# PF3D7_1318800 (Translocation protein SEC63, putative) in Plasmodium falciparum

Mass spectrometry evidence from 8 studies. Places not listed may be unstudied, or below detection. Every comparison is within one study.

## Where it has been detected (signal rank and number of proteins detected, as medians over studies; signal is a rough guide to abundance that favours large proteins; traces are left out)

gametocytes — rank 150 of 4300 (1 study)
cultured cells — rank 280 of 3500 (3 studies, 230 to 460)
asexual blood stage (Plasmodium falciparum with Homo sapiens) — rank 520 of 5900 (1 study)
cultured cells (Plasmodium falciparum with Homo sapiens) — rank 410 of 2500 (1 study)
stage V gametocytes — rank 550 of 2300 (1 study)

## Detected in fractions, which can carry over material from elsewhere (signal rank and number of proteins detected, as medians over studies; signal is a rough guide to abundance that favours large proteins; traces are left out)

gametocytes, 45-60% sucrose fraction — rank 120 of 1700 (1 study)
gametocytes, 35-45% sucrose fraction — rank 130 of 1700 (1 study)
gametocytes, 25-35% sucrose fraction — rank 190 of 1600 (1 study)

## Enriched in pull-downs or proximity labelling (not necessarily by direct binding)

probe 1590 pull-down vs DMSO control — probe pull-downs from saponin-freed Plasmodium falciparum 3D7 blood-stage parasites — quantified only in probe 1590 (n=3)
probe 1591 pull-down vs DMSO control — probe pull-downs from saponin-freed Plasmodium falciparum 3D7 blood-stage parasites — quantified only in probe 1591 (n=3)